ZMO1264 (Mandelate racemase/muconate lactonizing protein) in Zymomonas mobilis

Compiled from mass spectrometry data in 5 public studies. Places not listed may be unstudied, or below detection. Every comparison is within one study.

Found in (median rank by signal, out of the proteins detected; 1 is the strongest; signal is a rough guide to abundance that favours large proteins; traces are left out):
cultured cells [rank 680 of 1500 (4 studies, 470 to 770)]

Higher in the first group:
cell pellets of Zymomonas mobilis ZM4 expressing Caulobacter crescentus glycosyl hydrolase GH3 | cellobiose-adapted growth vs glucose growth | 1.6-fold (n=3)
extracellular fraction (culture supernatant) of Zymomonas mobilis ZM4 expressing Caulobacter crescentus glycosyl hydrolase GH3 | cellobiose-adapted growth vs glucose growth | 1.6-fold (n=3)
Zymomonas mobilis ZM4 cells grown in minimal medium with glucose vs Zymomonas mobilis ZM4 cells grown in rich medium with glucose | minimal vs rich medium, anaerobic, growth phase | 6.8-fold (n=3)
Zymomonas mobilis ZM4 cells grown in minimal medium with glucose vs Zymomonas mobilis ZM4 cells grown in rich medium with glucose | minimal vs rich medium, anaerobic, stationary phase | 8-fold (n=3)
anaerobic minimal-medium cultures of Zymomonas mobilis ZM4 grown on glucose | ammonium-limited shift to N2 fixation (1 h) vs ammonium-replete control at 1 h | 1.7-fold (n=2)

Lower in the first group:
Zymomonas mobilis ZM4 cultures grown anaerobically | 25% hydrolysate vs minimal medium | 2.3-fold (n=3)
Zymomonas mobilis ZM4 cultures grown anaerobically | 50% hydrolysate vs minimal medium | 4.5-fold (n=3)
Zymomonas mobilis ZM4 cultures grown anaerobically | 100% hydrolysate vs minimal medium | 5.1-fold (n=3)
Zymomonas mobilis ZM4 cultures grown anaerobically | 0.3 M ethanol vs untreated minimal medium | 2.1-fold (n=3); this study has 4 more such comparisons